## Mus musculus St7 (Suppressor of tumorigenicity 7 protein) [Q99M96]

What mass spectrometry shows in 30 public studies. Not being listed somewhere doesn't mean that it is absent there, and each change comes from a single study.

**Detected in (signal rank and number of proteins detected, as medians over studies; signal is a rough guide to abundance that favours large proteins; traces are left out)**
  MII oocytes [no. 2400 of 5200 (2 studies, 2300 to 2500)]
  late 1-cell embryo [no. 2500 of 5200 (2 studies, 2100 to 2800)]
  late 2-cell embryo [no. 2800 of 5200 (2 studies, 2500 to 3100)]
  osteoclasts [no. 2400 of 3500 (1 study)]
  MH22a cells [no. 3500 of 6300 (1 study)]
  forebrain excitatory neurons [no. 3000 of 4700 (1 study)]
  cortical neurons [no. 4800 of 8600 (1 study)]
  embryonic fibroblasts [no. 4600 of 7600 (2 studies, 3700 to 5500)]
  brain [no. 5500 of 11000 (1 study)]
  pancreas [no. 4600 of 7400 (2 studies, 4600 to 4700)]
  hepatocytes [no. 4800 of 7700 (2 studies, 4500 to 5100)]
  B16-F10 cells [no. 4700 of 7400 (1 study)]
  NSC-34 cells [no. 4400 of 6300 (1 study)]
  bone marrow inflammatory monocytes [no. 4600 of 6700 (1 study)]
  spinal cord stem cell cultures [no. 5000 of 7700 (1 study)]
  liver [no. 5000 of 7200 (3 studies, 3000 to 6100)]
  kidney [no. 6400 of 11000 (1 study)]
  cerebral cortex [no. 5800 of 8600 (1 study)]
  primary neurons [no. 6100 of 9200 (1 study)]
  colon [no. 6000 of 8800 (1 study)]
  MIN6 cells [no. 5800 of 8300 (1 study)]

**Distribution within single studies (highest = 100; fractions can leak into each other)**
  MII oocytes 100, late 1-cell embryo 79, late 2-cell embryo 60, 4-cell embryo 44

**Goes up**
  primary B cells from mouse lymph nodes, activated in culture | LPS + IL-4 stimulation vs naive | quantified only in LPS + IL-4 (n=3)
  CD19+ B cells sorted from lymph nodes of adult C57BL/6 mice | LPS and IL-4 (24 h) vs naive | quantified only in LPS + IL-4 (n=3)
  B cells purified from lymph nodes of adult C57BL/6 mice | anti-CD40 + IL-4 (40 h) vs naive | quantified only in CD40 + IL-4 (n=3)
  B cells purified from lymph nodes of adult C57BL/6 mice | anti-IgM + anti-CD40 + IL-4 (40 h) vs naive | quantified only in IgM + CD40 + IL-4 (n=3)
  B cells purified from lymph nodes of adult C57BL/6 mice | anti-IgM + IL-4 (40 h) vs naive | quantified only in IgM + IL-4 (n=3)
  primary CD4+ T cells from mice transduced with an empty vector | CD3/CD28 activation for 48 h vs non-stimulated, empty vector | 2x (n=4)
  CD8+ T cells from wild-type mice | CD3/CD28 stimulation for 48 h vs not stimulated, Foxk1 knockout | 2.3x (n=4)
  EpCAM+ colonic epithelial cells sorted from distal colon of C57BL/6 mice | wild-type C. rodentium-attached cells (6 dpi) vs uninfected | 1.3x (n=3)
  EpCAM+ colonic epithelial cells sorted from distal colon of C57BL/6 mice | CRM12 C. rodentium-attached cells (6 dpi) vs uninfected | 1.5x (n=3)
  oocytes isolated from mouse ovaries | postnatal day 5 vs day 2 | 2.2x (n=6)
  sorted male germ cells from mouse testis | zygotene vs leptotene spermatocytes | 10x (n=3)
  subcutaneous white adipose tissue of male C57BL/6J mice | cold (5 °C) vs thermoneutral (30 °C), 3 weeks | 2x (n=5)

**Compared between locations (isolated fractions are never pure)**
  Mus musculus | kidney vs brain | 1.7x lower (n=2)
  Mus musculus | liver vs brain | 1.5x lower (n=2)